Title: Pseudomonas putida KT2440 proteome in glucose plus acetate versus glucose alone

Wild-type Pseudomonas putida KT2440 was pre-adapted in glucose minimal medium. It was then grown in M9 minimal medium with glucose alone, or with glucose plus acetate at a ratio chosen to mimic sorghum-derived lignocellulosic hydrolysates, and harvested in exponential phase. Acetate is released from acetylated hemicellulose during biomass pretreatment and inhibits the growth of many microbes. Understanding how cells handle both carbon sources together matters for turning hydrolysates into products such as the biofuel isoprenol.

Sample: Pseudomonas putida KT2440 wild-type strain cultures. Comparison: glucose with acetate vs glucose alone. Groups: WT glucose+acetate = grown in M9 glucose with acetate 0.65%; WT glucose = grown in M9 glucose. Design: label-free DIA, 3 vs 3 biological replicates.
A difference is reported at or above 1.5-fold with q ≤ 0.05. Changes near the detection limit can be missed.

Of 1799 proteins tested, 115 were higher and 127 lower in “WT glucose+acetate” than in “WT glucose”.

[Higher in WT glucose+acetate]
PP_0354 CBS domain protein [Q88QY0]: 190-fold, 3/3 agree
PP_1487 Tellurite resistance TerB family protein [Q88MT1]: 16-fold, 3/3 agree
cti Esterified fatty acid cis/trans isomerase [Q88KB4]: 16-fold, 3/3 agree
PP_3156 Universal stress protein family [Q88I45]: 13-fold, 3/3 agree
ssuD Alkanesulfonate monooxygenase [Q88R95]: 13-fold, 3/3 agree
aroF-2 Phospho-2-dehydro-3-deoxyheptonate aldolase [Q88IB9]: 9.7-fold, 3/3 agree
PP_0154 Acetyl-CoA hydrolase/transferase family protein [Q88RH5]: 7.2-fold, 3/3 agree
PP_5207 ABC transporter, ATP-binding protein/permease protein, putative [Q88CH4]: 6.6-fold, 3/3 agree
sthA Soluble pyridine nucleotide transhydrogenase [Q88KY8]: 6.4-fold, 3/3 agree
PP_3437 CBS domain protein [Q88HC3]: 6-fold, 3/3 agree
pqqE PqqA peptide cyclase [Q88QV8]: 6-fold, 2/2 agree
PP_1458 Metabolite-proton symporter [Q88MW0]: 5.9-fold, 2/2 agree
PP_4051 Malto-oligosyltrehalose trehalohydrolase [Q88FN8]: 5.8-fold, 3/3 agree
PP_5166 Sigma-54 dependent transcriptional regulator [Q88CL4]: 4.8-fold, 3/3 agree
selB Selenocysteine-specific translation elongation factor [Q88QJ7]: 4.6-fold, 3/3 agree
PP_3802 Cation ABC transporter, ATP-binding protein, putative [Q88GC2]: 4.6-fold, 3/3 agree
PP_3692 RecF/RecN/SMC N-terminal domain-containing protein [Q88GM9]: 4.6-fold, 3/3 agree
PP_2052 Hydrolase, haloacid dehalogenase-like family [Q88L83]: 4.3-fold, 3/3 agree
aceA Isocitrate lyase [Q88FI0]: 4.3-fold, 3/3 agree
pcaB 3-carboxy-cis,cis-muconate cycloisomerase [Q88N37]: 4.3-fold, 3/3 agree
ssuA Sulfonate ABC transporter, periplasmic sulfonate-binding protein SsuA [Q88R96]: 4.3-fold, 3/3 agree
PP_0886 DUF541 domain-containing protein [Q88PG4]: 4.2-fold, 3/3 agree
PP_0581 3-oxoacyl-(Acyl-carrier-protein) reductase [Q88QB3]: 4.1-fold, 3/3 agree
PP_1635 DNA-binding response regulator [Q88MD8]: 3.9-fold, 3/3 agree
PP_1146 Lipoprotein [Q88NQ9]: 3.8-fold, 3/3 agree
pcaR Pca regulon regulatory protein [Q88N41]: 3.6-fold, 3/3 agree
ssuE FMN reductase (NADPH) [Q88R97]: 3.6-fold, 3/3 agree
PP_3289 Acetyltransferase, GNAT family [Q88HR4]: 3.6-fold, 3/3 agree
PP_1502 OmpA family protein [Q88MR7]: 3.2-fold, 3/3 agree
nuoA NADH-quinone oxidoreductase subunit A [Q88FH7]: 3.1-fold, 3/3 agree
wbpY Glycosyl transferase WbpY [Q88LX6]: 3-fold, 3/3 agree
gltA Citrate synthase [Q88FA4]: 3-fold, 3/3 agree
PP_1876 ATP/GTP-binding protein of the AAA+ family [Q88LQ3]: 3-fold, 3/3 agree
fadD2 Long-chain-fatty-acid--CoA ligase [Q88EB6]: 3-fold, 3/3 agree
cyoB Cytochrome o ubiquinol oxidase, subunit I [Q88PN6]: 2.9-fold, 3/3 agree
acnB Aconitate hydratase B [Q88KF1]: 2.9-fold, 3/3 agree
PP_3720 NAD(P)H quinone oxidoreductase, putative [Q88GK1]: 2.8-fold, 3/3 agree
kgdA 2-oxoglutarate dehydrogenase, E1 component [Q88FA9]: 2.8-fold, 3/3 agree
PP_5365 Cyclopropane-fatty-acyl-phospholipid synthase, putative [Q88C18]: 2.8-fold, 3/3 agree
sbcC Exonuclease SbcC [Q88LB1]: 2.8-fold, 3/3 agree
ppc Phosphoenolpyruvate carboxylase [Q88MR4]: 2.7-fold, 3/3 agree
PP_3288 Universal stress protein family [Q88HR5]: 2.7-fold, 3/3 agree
PP_4421 Aminotransferase, class III [Q88EN3]: 2.7-fold, 3/3 agree
kgdB Dihydrolipoyllysine-residue succinyltransferase component of 2-oxoglutarate dehydrogenase complex [Q88FB0]: 2.6-fold, 3/3 agree
hemB-1 Delta-aminolevulinic acid dehydratase [Q88IT6]: 2.5-fold, 3/3 agree
PP_2206 Peptidase, U32 family [Q88KT3]: 2.5-fold, 3/3 agree
aspC Aspartate aminotransferase [Q88GK0]: 2.5-fold, 3/3 agree
metR-1 Transcriptional activator MetR [Q88NZ0]: 2.5-fold, 3/3 agree
ihfB Integration host factor subunit beta [P0A128]: 2.5-fold, 3/3 agree
PP_0773 OmpA family protein [Q88PS5]: 2.4-fold, 3/3 agree
PP_3761 Sensor histidine kinase/response regulator [Q88GG3]: 2.4-fold, 3/3 agree
arcD Arginine/ornithine antiporter [Q88P51]: 2.4-fold, 3/3 agree
PP_1291 PhoH family protein [Q88NC1]: 2.4-fold, 3/3 agree
ssuF Organosulfonate utilization protein SsuF [Q88R92]: 2.3-fold, 3/3 agree
betA Oxygen-dependent choline dehydrogenase [Q88CW6]: 2.3-fold, 3/3 agree
PP_2019 Membrane protein, putative [Q88LB6]: 2.3-fold, 3/3 agree
PP_3108 Rhs-related protein [Q88I91]: 2.3-fold, 3/3 agree
PP_3957 Choline/carnitine/betaine transporter family protein [Q88FX0]: 2.2-fold, 3/3 agree
PP_0395 Type IV piliation protein [Q88QU1]: 2.2-fold, 3/3 agree
PP_3093 Type VI secretion system baseplate subunit TssK [Q88IA6]: 2.2-fold, 3/3 agree
PP_4975 Long-chain acyl-CoA thioester hydrolase family protein [Q88D52]: 2.2-fold, 3/3 agree
arcA Arginine deiminase [Q88P52]: 2.1-fold, 3/3 agree
arcB Ornithine carbamoyltransferase, catabolic [Q88P53]: 2.1-fold, 3/3 agree
PP_0396 UPF0229 protein PP_0396 [P59351]: 2.1-fold, 3/3 agree
PP_1494 Response regulator/GGDEF domain protein [Q88MS4]: 2.1-fold, 3/3 agree
PP_4570 Aspartyl/asparaginy/proline hydroxylase domain-containing protein [Q88E96]: 2-fold, 3/3 agree
cyoA Cytochrome o ubiquinol oxidase, subunit II [Q88PN7]: 2-fold, 3/3 agree
PP_2187 Universal stress protein family [Q88KV2]: 2-fold, 3/3 agree
PP_2648 Universal stress protein family [Q88JK1]: 2-fold, 3/3 agree
PP_3691 DNA helicase-related protein [Q88GN0]: 1.9-fold, 3/3 agree
lpdG Dihydrolipoyl dehydrogenase [Q88FB1]: 1.9-fold, 3/3 agree
betB Betaine aldehyde dehydrogenase [Q88CW7]: 1.9-fold, 3/3 agree
lsfA Antioxidant protein LsfA [Q88R98]: 1.9-fold, 3/3 agree
PP_2379 Sco1/SenC family protein [Q88KB1]: 1.9-fold, 3/3 agree
sdhA Succinate dehydrogenase flavoprotein subunit [Q88FA7]: 1.8-fold, 3/3 agree
PP_0725 TPR domain protein [Q88PX3]: 1.8-fold, 3/3 agree
PP_5206 Membrane fusion protein [Q88CH5]: 1.8-fold, 3/3 agree
PP_3530 S-ureidoglycine aminohydrolase [Q88H35]: 1.8-fold, 3/3 agree
PP_4448 Helicase HerA central domain-containing protein [Q88EL4]: 1.8-fold, 3/3 agree
arcC Carbamate kinase [Q88P54]: 1.8-fold, 3/3 agree
PP_3234 Heat shock protein, HSP20 family [Q88HW9]: 1.8-fold, 3/3 agree
ilvB Acetolactate synthase [Q88DY8]: 1.8-fold, 3/3 agree
sdhC Succinate dehydrogenase, cytochrome b556 subunit [Q88FA5]: 1.7-fold, 3/3 agree
nuoG NADH-quinone oxidoreductase subunit G [Q88FH2]: 1.7-fold, 3/3 agree
acnA Aconitate hydratase [Q88L24]: 1.7-fold, 3/3 agree
sdhD Succinate dehydrogenase, hydrophobic membrane anchor protein [Q88FA6]: 1.7-fold, 3/3 agree
PP_0868 Glycine betaine/carnitine/choline ABC transporter, ATP-binding protein, putative [Q88PI2]: 1.7-fold, 3/3 agree
pqqC Pyrroloquinoline-quinone synthase [Q88QV6]: 1.7-fold, 3/3 agree
PP_1210 DNA-binding stress protein, putative [Q88NJ7]: 1.7-fold, 3/3 agree
ccoO-1 Cytochrome c oxidase, cbb3-type, subunit II [Q88F48]: 1.7-fold, 3/3 agree
PP_0897 Fumarate hydratase, class I [Q88PF3]: 1.7-fold, 3/3 agree
PP_0397 Protein kinase [Q88QU0]: 1.6-fold, 3/3 agree
PP_1941 HTH tetR-type domain-containing protein [Q88LJ1]: 1.6-fold, 3/3 agree
nuoF NADH dehydrogenase I, F subunit [Q88FH3]: 1.6-fold, 3/3 agree
clpB Chaperone protein ClpB [Q88Q71]: 1.6-fold, 3/3 agree
ilvN Acetolactate synthase, small subunit [Q88DY9]: 1.6-fold, 3/3 agree
PP_5278 Aldehyde dehydrogenase family protein [Q88CA3]: 1.6-fold, 3/3 agree
sdhB Succinate dehydrogenase, iron-sulfur protein [Q88FA8]: 1.6-fold, 3/3 agree
PP_1478 Xenobiotic reductase, putative [Q88MU0]: 1.6-fold, 3/3 agree
ccoP-1 Cbb3-type cytochrome c oxidase subunit [Q88F46]: 1.6-fold, 3/3 agree
PP_0817 Aminotransferase, class I [Q88PN2]: 1.6-fold, 3/3 agree
PP_1230 DUF945 domain-containing protein [Q88NH9]: 1.6-fold, 3/3 agree
PP_0287 AsmA domain-containing protein [Q88R47]: 1.6-fold, 3/3 agree
phaA Poly(3-hydroxyalkanoate) polymerase 1 [Q88D25]: 1.6-fold, 3/3 agree
PP_0763 Medium-chain-fatty-acid CoA ligase [Q88PT5]: 1.6-fold, 3/3 agree
PP_4012 Isocitrate dehydrogenase, NADP-dependent, monomeric-type [Q88FS1]: 1.6-fold, 3/3 agree
PP_1752 Polyphosphate kinase-2-related domain-containing protein [Q88M23]: 1.6-fold, 3/3 agree
nuoC NADH-quinone oxidoreductase subunit C/D [Q88FH5]: 1.5-fold, 3/3 agree
ompR-1 DNA-binding response regulator OmpR [Q88R87]: 1.5-fold, 3/3 agree
fruR Fructose transport system repressor FruR [Q88PQ6]: 1.5-fold, 3/3 agree
icd Isocitrate dehydrogenase [Q88FS2]: 1.5-fold, 3/3 agree
PP_0545 Aldehyde dehydrogenase family protein [Q88QE9]: 1.5-fold, 3/3 agree
PP_0852 Transcriptional regulator, Cro/CI family [Q88PJ8]: 1.5-fold, 3/3 agree
PP_4532 ATP-dependent RNA helicase, DEAD box family [Q88ED3]: 1.5-fold, 3/3 agree
nuoI NADH-quinone oxidoreductase subunit I [Q88FH0]: 1.5-fold, 3/3 agree

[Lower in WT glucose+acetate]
PP_0282 Amino acid ABC transporter, periplasmic amino acid-binding protein [Q88R52]: 22-fold, 3/3 agree
glpE Thiosulfate sulfurtransferase GlpE [Q88QT9]: 14-fold, 3/3 agree
PP_3611 Uncharacterized protein [Q88GV6]: 13-fold, 2/2 agree
PP_1400 Dicarboxylate MFS transporter [Q88N16]: 12-fold, 3/3 agree
fruK Phosphofructokinase [Q88PQ4]: 11-fold, 2/2 agree
PP_2601 Transcriptional regulator, IclR family [Q88JP8]: 11-fold, 3/3 agree
copR Transcriptional activator CopR [Q88C00]: 9.3-fold, 2/2 agree
PP_1313 Transcriptional regulator, AraC family [Q88N99]: 8.4-fold, 2/2 agree
gltR-2 DNA-binding response regulator GltR [Q88P41]: 7.7-fold, 2/2 agree
hemK Release factor glutamine methyltransferase [Q88PW4]: 7.5-fold, 3/3 agree
oprE Porin E [Q88R99]: 6.7-fold, 3/3 agree
PP_3431 ThiJ/PfpI family protein [Q88HC9]: 6.5-fold, 3/3 agree
PP_0488 Oxidoreductase, short chain dehydrogenase/reductase family [Q88QK2]: 6.2-fold, 3/3 agree
PP_3379 Epimerase KguE, putative [Q88HH8]: 6.1-fold, 3/3 agree
pilH Type IV pili response regulator PilH [Q88D37]: 6-fold, 3/3 agree
PP_0285 Probable Fe(2+)-trafficking protein [Q88R49]: 5.8-fold, 2/2 agree
PP_2875 Uncharacterized protein [Q88IX4]: 5.3-fold, 2/2 agree
rlmH Ribosomal RNA large subunit methyltransferase H [Q88DL7]: 4.8-fold, 3/3 agree
folA Dihydrofolate reductase [Q88CP8]: 4.7-fold, 2/2 agree
PP_3377 2-ketogluconate transporter, putative [Q88HI0]: 4.6-fold, 3/3 agree
PP_0112 ABC transporter, periplasmic binding protein, putative [Q88RL7]: 4.5-fold, 2/2 agree
PP_0127 Thiol:disulfide interchange protein [Q88RK2]: 4.1-fold, 3/3 agree
bolA BolA protein [Q88M18]: 4-fold, 3/3 agree
copA Copper resistance protein A [Q88C03]: 4-fold, 2/2 agree
braC Branched-chain amino acid ABC transporter, periplasmic amino acid-binding protein [Q88NR4]: 3.9-fold, 3/3 agree
oprD Porin D [Q88NK1]: 3.8-fold, 3/3 agree
PP_4396 Flagellar biosynthesis protein FlgN [Q88EQ7]: 3.8-fold, 3/3 agree
PP_1015 Sugar ABC transporter, periplasmic sugar-binding protein [Q88P38]: 3.6-fold, 3/3 agree
gnuK Gluconokinase [Q88HE4]: 3.6-fold, 3/3 agree
kguD 2-ketogluconate 6-phosphate reductase [Q88HI1]: 3.5-fold, 3/3 agree
greA Transcription elongation factor GreA [Q88DU7]: 3.4-fold, 3/3 agree
acpP Acyl carrier protein [Q88LL5]: 3.4-fold, 3/3 agree
PP_4881 Iron ABC transporter, periplasmic iron-binding protein, putative [Q88DE5]: 3.4-fold, 3/3 agree
PP_1726 ABC transporter, periplasmic binding protein [Q88M48]: 3.3-fold, 3/3 agree
PP_1128 OmpA family protein [Q88NS6]: 3.2-fold, 2/2 agree
PP_2806 Transcriptional regulator, TetR family [Q88J43]: 3.2-fold, 3/3 agree
PP_1071 Amino acid ABC transporter, periplasmic amino acid-binding protein [Q88NY2]: 3.2-fold, 3/3 agree
PP_0985 Cold-shock domain family protein [Q88P68]: 3.2-fold, 3/3 agree
PP_5232 Transcriptional regulator SutA RNAP-binding domain-containing protein [Q88CE9]: 3.2-fold, 3/3 agree
rbsB Ribose ABC transporter, periplasmic ribose-binding protein [Q88K38]: 3.1-fold, 2/2 agree
hmp Flavohemoprotein [Q88PP0]: 3.1-fold, 2/2 agree
PP_0885 Dipeptide ABC transporter, periplasmic peptide-binding protein [Q88PG5]: 3.1-fold, 3/3 agree
PP_0584 Methyl-accepting chemotaxis transducer [Q88QB0]: 3.1-fold, 3/3 agree
PP_4018 Acetyltransferase, GNAT family [Q88FR5]: 3-fold, 2/2 agree
PP_1964 Deoxynucleotide monophosphate kinase, putative [Q88LG8]: 2.9-fold, 3/3 agree
PP_1389 Oxaloacetate decarboxylase [Q88N27]: 2.9-fold, 3/3 agree
PP_5378 Cytochrome c family protein [Q88C05]: 2.9-fold, 3/3 agree
ilvA-1 L-threonine dehydratase [Q88HB4]: 2.8-fold, 3/3 agree
maeB Malic enzyme [Q88CU5]: 2.7-fold, 3/3 agree
PP_3806 Hydrolase, isochorismatase family [Q88GB8]: 2.7-fold, 3/3 agree
PP_2545 Trans-aconitate methyltransferase, putative [Q88JV2]: 2.7-fold, 3/3 agree
potF-2 Putrescine ABC transporter, periplasmic putrescine-binding protein [Q88CJ9]: 2.6-fold, 3/3 agree
ppnP Pyrimidine/purine nucleoside phosphorylase [Q88F51]: 2.5-fold, 3/3 agree
PP_4486 Basic amino acid ABC transporter, periplasmic basic amino acid-binding protein [Q88EH7]: 2.5-fold, 3/3 agree
PP_4981 UPF0312 protein PP_4981 [Q88D47]: 2.5-fold, 3/3 agree
PP_0227 Cysteine ABC transporter, periplasmic cysteine-binding protein, putative [Q88RA6]: 2.5-fold, 3/3 agree
grpE Protein GrpE [Q88DU1]: 2.5-fold, 3/3 agree
cspA-2 Cold shock protein CspA [Q88K29]: 2.4-fold, 3/3 agree
PP_1099 Cold-shock domain family protein [Q88NV5]: 2.4-fold, 3/3 agree
hisI Phosphoribosyl-AMP cyclohydrolase [Q88D15]: 2.4-fold, 3/3 agree
PP_4305 Periplasmic thiosulfate-binding protein [Q88EZ5]: 2.4-fold, 3/3 agree
fklB-1 Peptidyl-prolyl cis-trans isomerase [Q88Q14]: 2.4-fold, 3/3 agree
PP_3786 Aminotransferase [Q88GD8]: 2.3-fold, 3/3 agree
kguK 2-ketogluconate kinase [Q88HH9]: 2.3-fold, 3/3 agree
pgl 6-phosphogluconolactonase [Q88P30]: 2.3-fold, 3/3 agree
PP_0592 Oxidoreductase, short chain dehydrogenase/reductase family [Q88QA2]: 2.3-fold, 3/3 agree
oprB-1 Porin B [Q88P34]: 2.3-fold, 3/3 agree
aspA Aspartate ammonia-lyase [Q88C45]: 2.3-fold, 3/3 agree
ptsN Phosphotransferase system, nitrogen regulatory IIA protein [Q88PA0]: 2.3-fold, 3/3 agree
eco Ecotin [Q88IC7]: 2.3-fold, 3/3 agree
gntP Gluconate transporter [Q88HE3]: 2.2-fold, 3/3 agree
PP_4898 tRNA threonylcarbamoyladenosine biosynthesis protein TsaE [Q88DC9]: 2.2-fold, 3/3 agree
dxr 1-deoxy-D-xylulose 5-phosphate reductoisomerase [Q88MH4]: 2.2-fold, 3/3 agree
dapF-1 Diaminopimelate epimerase [Q88GD4]: 2.2-fold, 3/3 agree
hexR HTH-type transcriptional regulator HexR [Q88P32]: 2.2-fold, 3/3 agree
purN Phosphoribosylglycinamide formyltransferase [Q88MB0]: 2.2-fold, 3/3 agree
cpoB Cell division coordinator CpoB [P0A130]: 2.2-fold, 3/3 agree
PP_1018 Sugar ABC transporter, ATP-binding subunit [Q88P35]: 2.2-fold, 3/3 agree
sucC Succinate--CoA ligase [ADP-forming] subunit beta [Q88FB2]: 2.1-fold, 3/3 agree
hupA DNA-binding protein HU-alpha [Q88C70]: 2.1-fold, 3/3 agree
flhF Flagellar biosynthetic protein FlhF [Q88EV9]: 2.1-fold, 3/3 agree
PP_4268 Nucleoid-associated protein PP_4268 [Q88F31]: 2-fold, 3/3 agree
trx-2 Thioredoxin [Q88CG6]: 2-fold, 3/3 agree
PP_3783 Syringomycin biosynthesis enzyme 2 [Q88GE1]: 2-fold, 3/3 agree
astB N-succinylarginine dihydrolase [Q88EI5]: 2-fold, 3/3 agree
aceF Acetyltransferase component of pyruvate dehydrogenase complex [Q88QZ6]: 2-fold, 3/3 agree
PP_3781 Oxygen-independent Coproporphyrinogen III oxidase family protein [Q88GE3]: 1.9-fold, 3/3 agree
PP_0428 HIT family protein [Q88QR0]: 1.9-fold, 3/3 agree
PP_1821 Glutathione S-transferase family protein [Q88LV6]: 1.9-fold, 3/3 agree
fkpB Peptidyl-prolyl cis-trans isomerase [Q88Q90]: 1.9-fold, 3/3 agree
ppiC-2 Peptidyl-prolyl cis-trans isomerase C [Q88IC0]: 1.9-fold, 3/3 agree
tpiA Triosephosphate isomerase [Q88DV4]: 1.9-fold, 3/3 agree
sucD Succinyl-CoA ligase [Q88FB3]: 1.9-fold, 3/3 agree
PP_0566 Translation initiation factor SUI1 [Q88QC8]: 1.9-fold, 3/3 agree
ptxS HTH-type transcriptional regulator PtxS [Q88HH7]: 1.9-fold, 3/3 agree
PP_1756 DUF2059 domain-containing protein [Q88M19]: 1.8-fold, 3/3 agree
mqo2 Probable malate:quinone oxidoreductase 2 [Q88NF9]: 1.8-fold, 3/3 agree
aceE Pyruvate dehydrogenase E1 component [Q88QZ5]: 1.8-fold, 3/3 agree
elbB Enhancing lycopene biosynthesis protein 2 [Q88CG1]: 1.8-fold, 3/3 agree
PP_1352 Nucleotide-binding protein PP_1352 [P59560]: 1.8-fold, 3/3 agree
gap-1 Glyceraldehyde-3-phosphate dehydrogenase [Q88P44]: 1.8-fold, 3/3 agree
eda 2-dehydro-3-deoxyphosphogluconate aldolase/4-hydroxy-2-oxoglutarate aldolase [Q88P29]: 1.8-fold, 3/3 agree
mupP N-acetylmuramic acid 6-phosphate phosphatase [Q88M11]: 1.8-fold, 3/3 agree
PP_0658 Homocysteine S-methyltransferase family protein [Q88Q40]: 1.7-fold, 3/3 agree
efp Elongation factor P [Q88LS0]: 1.7-fold, 3/3 agree
PP_3384 Gluconate 2-dehydrogenase gamma subunit [Q88HH4]: 1.7-fold, 3/3 agree
edd 6-phosphogluconate dehydratase [Q88P43]: 1.7-fold, 3/3 agree
proC-1 Pyrroline-5-carboxylate reductase [Q88GE6]: 1.7-fold, 3/3 agree
PP_5024 Amino acid ABC transporter, periplasmic amino acid-binding protein [Q88D05]: 1.7-fold, 3/3 agree
PP_4802 UPF0250 protein PP_4802 [Q88DM3]: 1.7-fold, 3/3 agree
lolA Outer-membrane lipoprotein carrier protein [Q88FS9]: 1.7-fold, 3/3 agree
adk Adenylate kinase [P0A136]: 1.7-fold, 3/3 agree
cobW Cobalamin biosynthesis protein CobW [Q88H57]: 1.6-fold, 3/3 agree
PP_0750 Aminopeptidase [Q88PU8]: 1.6-fold, 3/3 agree
PP_3787 Beta-ketoacyl-[acyl-carrier-protein] synthase III N-terminal domain-containing protein [Q88GD7]: 1.6-fold, 3/3 agree
ppiB Peptidyl-prolyl cis-trans isomerase [Q88IU6]: 1.6-fold, 3/3 agree
PP_1245 SH3b domain-containing protein [Q88NG4]: 1.6-fold, 3/3 agree
hisA 1-(5-phosphoribosyl)-5-[(5-phosphoribosylamino)methylideneamino] imidazole-4-carboxamide isomerase [Q88R42]: 1.6-fold, 3/3 agree
PP_5234 Nitrogen regulatory protein P-II [Q88CE7]: 1.6-fold, 3/3 agree
rsfS Ribosomal silencing factor RsfS [Q88DL6]: 1.6-fold, 3/3 agree
PP_3784 Conserved domain protein [Q88GE0]: 1.6-fold, 3/3 agree
trpC Indole-3-glycerol phosphate synthase [Q88QR6]: 1.6-fold, 3/3 agree
PP_2320 L,D-TPase catalytic domain-containing protein [Q88KH0]: 1.6-fold, 3/3 agree
rpiA Ribose-5-phosphate isomerase A [Q88CN0]: 1.6-fold, 3/3 agree
PP_5118 Thiosulfate sulfurtransferase, putative [Q88CR2]: 1.5-fold, 3/3 agree
glk Glucokinase [Q88P42]: 1.5-fold, 3/3 agree
trpB Tryptophan synthase beta chain [Q88RP6]: 1.5-fold, 3/3 agree

The CBS domain protein PP_0354 shows the largest increase. The acetate-activating CoA-transferase PP_0154 (SpcC, succinyl-CoA:acetate CoA-transferase) and isocitrate lyase (aceA) also rise, together with several universal stress proteins. Proteins of gluconate and 2-ketogluconate uptake and use (PP_3377, PP_3379, gnuK, gntP) and phosphofructokinase fruK are lower, even though glucose was still supplied.